## Neurospora crassa kin (Kinesin heavy chain)

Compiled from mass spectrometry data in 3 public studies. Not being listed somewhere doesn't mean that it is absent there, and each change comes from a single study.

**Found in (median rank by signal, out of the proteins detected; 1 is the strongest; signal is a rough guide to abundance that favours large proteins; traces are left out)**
mycelium: no. 300 of 3600 (1 study)
conidia: no. 530 of 3600 (1 study)
cultured cells: no. 510 of 3200 (2 studies, 330 to 690)